== Ribonuclease PH (rph), Pseudomonas aeruginosa [P50597] ==

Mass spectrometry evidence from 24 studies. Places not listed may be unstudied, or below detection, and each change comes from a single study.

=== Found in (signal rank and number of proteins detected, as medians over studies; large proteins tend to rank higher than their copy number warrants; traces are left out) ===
• cultured cells (Pseudomonas aeruginosa with Pseudomonas phage WCHPA-P1): #270 of 3400 (1 study)
• cultured cells (Pseudomonas aeruginosa with Pseudomonas phage phiKZ): #390 of 3000 (2 studies, 240 to 540)
• cultured cells: #700 of 2700 (18 studies, middle half 600 to 920)
• pellicle biofilm: #770 of 1800 (1 study)
• intracellular in epithelial cells (Pseudomonas aeruginosa with Homo sapiens): #1200 of 4200 (1 study)

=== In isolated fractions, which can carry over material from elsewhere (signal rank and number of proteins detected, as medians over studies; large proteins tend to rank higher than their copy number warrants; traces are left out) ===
• cultured cells, soluble fraction: #170 of 2200 (1 study)
• cultured cells, extracellular vesicles: #160 of 1800 (1 study)
• cultured cells, membranes: #370 of 3600 (1 study)

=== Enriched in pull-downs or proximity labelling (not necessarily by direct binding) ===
• heme probe IW02 vs DMSO — probe-labelled, biotin-enriched proteins from Pseudomonas aeruginosa PAO1 cells — 2.9x (n=4)